## Caenorhabditis elegans spcs-1 – Signal peptidase complex subunit 1

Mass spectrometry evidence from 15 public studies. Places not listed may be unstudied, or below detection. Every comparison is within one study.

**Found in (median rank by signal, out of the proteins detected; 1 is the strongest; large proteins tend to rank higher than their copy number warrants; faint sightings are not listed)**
intestine  rank 1100 of 1800 (1 study)
whole body  rank 2000 of 5100 (5 studies, 1600 to 2400)
whole organism  rank 2200 of 4800 (4 studies, 510 to 3300)
L4 larva  rank 2600 of 6000 (1 study)
whole animal  rank 2700 of 5500 (2 studies, 2500 to 2900)
young adult  rank 3200 of 4900 (1 study)

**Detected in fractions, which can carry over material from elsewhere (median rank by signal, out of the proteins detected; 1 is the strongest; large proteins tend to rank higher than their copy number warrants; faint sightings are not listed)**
L4 larva, mitochondria  rank 1200 of 5900 (1 study)

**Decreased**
soluble fraction of lysate from non-synchronized hsp-17 deletion Caenorhabditis elegans heated at 37 °C; added Sip1 vs no added chaperone: 1.8× (n=4)
whole adult C. elegans worms; day 5 vs day 1 of adulthood, wild type: 1.8× (n=4)
whole adult C. elegans worms; daf-2(e1370) vs wild type, both at day 15 of adulthood: 1.8× (n=4)

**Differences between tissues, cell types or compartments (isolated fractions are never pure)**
Caenorhabditis elegans; gonad vs intestine, tissue pooled from five worms: 3.6× lower (n=4)
Caenorhabditis elegans; gonad vs intestine: 5× lower (n=3)